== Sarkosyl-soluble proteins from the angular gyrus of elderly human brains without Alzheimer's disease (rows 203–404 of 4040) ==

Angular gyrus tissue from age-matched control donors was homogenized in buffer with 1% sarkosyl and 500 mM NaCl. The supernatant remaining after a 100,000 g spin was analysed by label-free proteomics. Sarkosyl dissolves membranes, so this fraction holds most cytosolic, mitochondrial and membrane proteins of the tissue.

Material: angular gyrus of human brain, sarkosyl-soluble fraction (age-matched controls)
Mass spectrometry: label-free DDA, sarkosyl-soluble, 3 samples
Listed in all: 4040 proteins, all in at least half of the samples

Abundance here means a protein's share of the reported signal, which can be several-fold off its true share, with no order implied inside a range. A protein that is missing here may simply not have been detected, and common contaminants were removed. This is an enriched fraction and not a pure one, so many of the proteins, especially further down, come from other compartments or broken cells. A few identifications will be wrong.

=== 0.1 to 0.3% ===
ATP2B2 Plasma membrane calcium-transporting ATPase 2
ATP5F1C ATP synthase F(1) complex subunit gamma, mitochondrial
ATP5PB ATP synthase peripheral stalk subunit b, mitochondrial
ATP6V1H V-type proton ATPase subunit H
DNAJC6 Auxilin
DNM1L Dynamin-1-like protein
DPP6 A-type potassium channel modulatory protein DPP6
GLUD1 Glutamate dehydrogenase 1, mitochondrial
HSPE1 10 kDa heat shock protein, mitochondrial
MAPK1 Mitogen-activated protein kinase 1
MDH1 Malate dehydrogenase, cytoplasmic
NDRG2 Protein NDRG2
PHYHIP Phytanoyl-CoA hydroxylase-interacting protein
PLCB1 1-phosphatidylinositol 4,5-bisphosphate phosphodiesterase beta-1
SLC25A22 Mitochondrial glutamate carrier 1
TLN2 Talin-2
TUFM Elongation factor Tu, mitochondrial

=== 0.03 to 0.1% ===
AARS1 Alanine--tRNA ligase, cytoplasmic
ABHD10 Palmitoyl-protein thioesterase ABHD10, mitochondrial
ACADVL Very long-chain specific acyl-CoA dehydrogenase, mitochondrial
ACAT1 Acetyl-CoA acetyltransferase, mitochondrial
ACOT13 Acyl-coenzyme A thioesterase 13
ACOT7 Cytosolic acyl coenzyme A thioester hydrolase
ACSL6 Long-chain-fatty-acid--CoA ligase 6
ACTN2 Alpha-actinin-2
ACTR2 Actin-related protein 2
ACTR3 Actin-related protein 3
ADD2 Beta-adducin
ADD3 Gamma-adducin
AK1 Adenylate kinase isoenzyme 1
AKR1B1 Aldo-keto reductase family 1 member B1
ALDH1L1 Cytosolic 10-formyltetrahydrofolate dehydrogenase
ALDH7A1 Alpha-aminoadipic semialdehyde dehydrogenase
ALDH9A1 4-trimethylaminobutyraldehyde dehydrogenase
ANK3 Ankyrin-3
AP1B1 AP-1 complex subunit beta-1
AP3B2 AP-3 complex subunit beta-2
AP3D1 AP-3 complex subunit delta-1
ARPC2 Actin-related protein 2/3 complex subunit 2
ARPC4 Actin-related protein 2/3 complex subunit 4
ATL1 Atlastin-1
ATP1B2 Sodium/potassium-transporting ATPase subunit beta-2
ATP2B1 Plasma membrane calcium-transporting ATPase 1
ATP5MG ATP synthase F(0) complex subunit g, mitochondrial
ATP6V1C1 V-type proton ATPase subunit C 1
ATP8A1 Phospholipid-transporting ATPase IA
BDH1 D-beta-hydroxybutyrate dehydrogenase, mitochondrial
CA2 Carbonic anhydrase 2
CADM2 Cell adhesion molecule 2
CADM3 Cell adhesion molecule 3
CADPS Calcium-dependent secretion activator 1
CAMK2B Calcium/calmodulin-dependent protein kinase type II subunit beta
CAMK2G Calcium/calmodulin-dependent protein kinase type II subunit gamma
CAP1 Adenylyl cyclase-associated protein 1
CAPN1 Calpain-1 catalytic subunit
CCT4 T-complex protein 1 subunit delta
CCT5 T-complex protein 1 subunit epsilon
CCT6A T-complex protein 1 subunit zeta
CD59 CD59 glycoprotein
CDC42 Cell division control protein 42 homolog
CFL1 Cofilin-1
CKAP5 Cytoskeleton-associated protein 5
CNTN2 Contactin-2
CNTNAP2 Contactin-associated protein-like 2
CSRP1 Cysteine and glycine-rich protein 1
CYB5R3 NADH-cytochrome b5 reductase 3
CYFIP2 Cytoplasmic FMR1-interacting protein 2
DCTN1 Dynactin subunit 1
DCXR L-xylulose reductase
DDAH1 N(G),N(G)-dimethylarginine dimethylaminohydrolase 1
DDX1 ATP-dependent RNA helicase DDX1
DHX9 ATP-dependent RNA helicase A
DLG4 Disks large homolog 4
DLST Dihydrolipoyllysine-residue succinyltransferase component of 2-oxoglutarate dehydrogenase complex, mitochondrial
DNAJC11 DnaJ homolog subfamily C member 11
DNM3 Dynamin-3
DPYSL3 Dihydropyrimidinase-related protein 3
DPYSL5 Dihydropyrimidinase-related protein 5
ECHS1 Enoyl-CoA hydratase, mitochondrial
EEF1A1 Elongation factor 1-alpha 1
EEF1A2 Elongation factor 1-alpha 2
EPB41L1 Band 4.1-like protein 1
EPHX1 Epoxide hydrolase 1
ESD S-formylglutathione hydrolase
FBXO2 F-box only protein 2
FKBP4 Peptidyl-prolyl cis-trans isomerase FKBP4
FSCN1 Fascin
GDA Guanine deaminase
GDI2 Rab GDP dissociation inhibitor beta
GLUL Glutamine synthetase
GNAI2 Guanine nucleotide-binding protein G(i) subunit alpha-2
GNAS Guanine nucleotide-binding protein G(s) subunit alpha isoforms short
GNAZ Guanine nucleotide-binding protein G(z) subunit alpha
GRIA2 Glutamate receptor 2
GSTM2 Glutathione S-transferase Mu 2
GSTM3 Glutathione S-transferase Mu 3
GSTP1 Glutathione S-transferase P
H2AC18 Histone H2A type 2-A
HADHB Trifunctional enzyme subunit beta, mitochondrial
HNRNPU Heterogeneous nuclear ribonucleoprotein U
HPRT1 Hypoxanthine-guanine phosphoribosyltransferase
HSD17B10 3-hydroxyacyl-CoA dehydrogenase type-2
HSD17B12 Very-long-chain 3-oxoacyl-CoA reductase
HSPA2 Heat shock-related 70 kDa protein 2
HSPA4 Heat shock 70 kDa protein 4
HSPH1 Heat shock protein 105 kDa
HUWE1 E3 ubiquitin-protein ligase HUWE1
IARS2 Isoleucine--tRNA ligase, mitochondrial
ICAM5 Intercellular adhesion molecule 5
IDH2 Isocitrate dehydrogenase [NADP], mitochondrial
IDH3A Isocitrate dehydrogenase [NAD] subunit alpha, mitochondrial
IDH3B Isocitrate dehydrogenase [NAD] subunit beta, mitochondrial
KIF21A Kinesin-like protein KIF21A
KPNB1 Importin subunit beta-1
LANCL2 LanC-like protein 2
LDHA L-lactate dehydrogenase A chain
LETM1 Mitochondrial proton/calcium exchanger protein
LRP1 Prolow-density lipoprotein receptor-related protein 1
LRPPRC Leucine-rich PPR motif-containing protein, mitochondrial
MAOA Amine oxidase [flavin-containing] A
MAP2K1 Dual specificity mitogen-activated protein kinase kinase 1
MGST3 Glutathione S-transferase 3, mitochondrial
MIF Macrophage migration inhibitory factor
MT-ND5 NADH-ubiquinone oxidoreductase chain 5
MTCH1 Mitochondrial carrier homolog 1
MYH10 Myosin-10
MYH9 Myosin-9
NAPB Beta-soluble NSF attachment protein
NCAM2 Neural cell adhesion molecule 2
NCEH1 Neutral cholesterol ester hydrolase 1
NCKAP1 Nck-associated protein 1
NDUFA12 NADH dehydrogenase [ubiquinone] 1 alpha subcomplex subunit 12
NEFH Neurofilament heavy polypeptide
NPEPPS Puromycin-sensitive aminopeptidase
NTM Neurotrimin
OGDH 2-oxoglutarate dehydrogenase complex component E1
P0DOX5 Immunoglobulin gamma-1 heavy chain
PACS1 Phosphofurin acidic cluster sorting protein 1
PACSIN1 Protein kinase C and casein kinase substrate in neurons protein 1
PADI2 Protein-arginine deiminase type-2
PARK7 Parkinson disease protein 7
PC Pyruvate carboxylase, mitochondrial
PCYOX1 Prenylcysteine oxidase 1
PDIA3 Protein disulfide-isomerase A3
PDXK Pyridoxal kinase
PGAM1 Phosphoglycerate mutase 1
PHGDH D-3-phosphoglycerate dehydrogenase
PI4KA Phosphatidylinositol 4-kinase alpha
PIN1 Peptidyl-prolyl cis-trans isomerase NIMA-interacting 1
PLXNA1 Plexin-A1
PRDX1 Peroxiredoxin-1
PRDX3 Thioredoxin-dependent peroxide reductase, mitochondrial
PRDX6 Peroxiredoxin-6
PRKAR2B cAMP-dependent protein kinase type II-beta regulatory subunit
PRKCB Protein kinase C beta type
PRKCG Protein kinase C gamma type
PRKDC DNA-dependent protein kinase catalytic subunit
PSAT1 Phosphoserine aminotransferase
PTPRZ1 Receptor-type tyrosine-protein phosphatase zeta
PYGM Glycogen phosphorylase, muscle form
RAB3A Ras-related protein Rab-3A
RAB7A Ras-related protein Rab-7a
RACK1 Small ribosomal subunit protein RACK1
RAN GTP-binding nuclear protein Ran
RNH1 Ribonuclease inhibitor
RPH3A Rabphilin-3A
RPL24 Large ribosomal subunit protein eL24
RPS3 Small ribosomal subunit protein uS3
RTN1 Reticulon-1
RTN4 Reticulon-4
RYR2 Ryanodine receptor 2
SAMM50 Sorting and assembly machinery component 50 homolog
SBF1 Myotubularin-related protein 5
SCRN1 Secernin-1
SEPTIN2 Septin-2
SEPTIN9 Septin-9
SFXN1 Sideroflexin-1
SIRPA Tyrosine-protein phosphatase non-receptor type substrate 1
SLC1A2 Excitatory amino acid transporter 2
SLC1A3 Excitatory amino acid transporter 1
SLC25A5 ADP/ATP translocase 2
SLC25A6 ADP/ATP translocase 3
SLC4A4 Electrogenic sodium bicarbonate cotransporter 1
SLC8A2 Sodium/calcium exchanger 2
SOD2 Superoxide dismutase [Mn], mitochondrial
SPTBN2 Spectrin beta chain, non-erythrocytic 2
SUCLA2 Succinate--CoA ligase [ADP-forming] subunit beta, mitochondrial
SYNGAP1 Ras/Rap GTPase-activating protein SynGAP
TMOD2 Tropomodulin-2
TOMM70 Mitochondrial import receptor subunit TOM70
TPPP Tubulin polymerization-promoting protein
TRIM2 Tripartite motif-containing protein 2
TUBB Tubulin beta chain
USP5 Ubiquitin carboxyl-terminal hydrolase 5
VAT1 Synaptic vesicle membrane protein VAT-1 homolog
VPS35 Vacuolar protein sorting-associated protein 35
VSNL1 Visinin-like protein 1
WDR7 WD repeat-containing protein 7
XRCC5 X-ray repair cross-complementing protein 5
YWHAE 14-3-3 protein epsilon
YWHAG 14-3-3 protein gamma
YWHAH 14-3-3 protein eta